**ATP3 (F1F0 ATP synthase gamma subunit) in Chlamydomonas reinhardtii**

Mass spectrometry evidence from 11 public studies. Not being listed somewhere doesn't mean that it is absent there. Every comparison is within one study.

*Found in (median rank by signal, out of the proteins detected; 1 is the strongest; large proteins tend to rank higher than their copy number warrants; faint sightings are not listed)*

- cultured cells | no. 250 of 1900 (9 studies, middle half 210 to 270)

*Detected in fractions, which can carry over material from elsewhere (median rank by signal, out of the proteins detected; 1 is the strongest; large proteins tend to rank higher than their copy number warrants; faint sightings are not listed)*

- cultured cells, thylakoid membranes | no. 45 of 1300 (1 study)
- chloroplasts, thylakoid membranes | no. 110 of 380 (1 study)

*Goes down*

- Chlamydomonas reinhardtii cells grown photoautotrophically in TP medium (strains CC-124, CC-125 and CC-4375 IFT46::YFP) | high light for 24 h vs normal light | 1.6-fold (n=12)